acsl3a (long-chain-fatty-acid--CoA ligase), Danio rerio

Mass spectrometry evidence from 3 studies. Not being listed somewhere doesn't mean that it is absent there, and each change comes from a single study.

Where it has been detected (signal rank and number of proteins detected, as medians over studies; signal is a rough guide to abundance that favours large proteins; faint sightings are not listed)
* PAC2 cells; #1200 of 6400 (1 study)
* eye; #1500 of 2700 (1 study)
* larval trunk; #3900 of 6800 (1 study)

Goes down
* zebrafish PAC2 embryonic cell line cultured cells; day 28 (late stationary phase) vs day 4 (early exponential phase): 1.6x (n=3)